Title: PP_5156 – DUF4399 domain-containing protein, Pseudomonas putida [Q88CM4]

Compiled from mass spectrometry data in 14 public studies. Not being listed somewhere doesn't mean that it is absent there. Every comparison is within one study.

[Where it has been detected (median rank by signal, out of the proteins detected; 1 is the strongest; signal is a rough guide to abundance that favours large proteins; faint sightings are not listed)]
cultured cells — #470 of 2000 (14 studies, middle half 360 to 650)

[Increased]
engineered Pseudomonas putida KT2440 strain 2162 cells; gacA deletion vs parent strain: 1.6x (n=4)
Pseudomonas putida KT2440 isoprenol-producing CRISPRi strains; CRISPRi of PP_0812, PP_0815 vs control strain: 2x (n=3)
Pseudomonas putida KT2440 CRISPRi strains engineered for isoprenol production; CRISPRi PP_0368+PP_0528+PP_0812 vs control strain: 1.6x (n=3)
Pseudomonas putida KT2440 CRISPRi strains engineered for isoprenol production; CRISPRi PP_0813+PP_0814+PP_0815 vs control strain: 1.8x (n=3)
Pseudomonas putida KT2440 CRISPRi strains engineered for isoprenol production; CRISPRi PP_0814+PP_0815+PP_1506 vs control strain: 2.1x (n=3)

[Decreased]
engineered Pseudomonas putida KT2440 strain grown in M9 minimal medium; p-coumarate added to D-alanine and L-malate vs D-alanine and L-malate alone: 2x (n=3)
cells of engineered Pseudomonas putida KT2440 strains; evolved strain LSM1 vs parental strain JE3692, both in glucose minimal medium: 1.7x (n=4)
Pseudomonas putida KT2440 engineered strain 2595; 48 h vs 8 h in deepwell plates: 2.1x (n=3)
Pseudomonas putida KT2440 cells; 0.5 uM PQQ vs DMSO, start-phase culture: 1.8x (n=4)
Pseudomonas putida KT2440 cells; 50 uM PQQ vs DMSO, start-phase culture: 3.5x (n=4)
genome-reduced Pseudomonas putida KT2440 SEM1.4 cells grown on acetate minimal medium; acetate-evolved clone vs parental strain, both grown in 100 mM acetate: 3.9x (n=4)
genome-reduced Pseudomonas putida KT2440 SEM1.4 cells grown on acetate minimal medium; gacA E197K and fabB L77P double mutant vs parental strain, both grown in 100 mM acetate: 2.9x (n=4)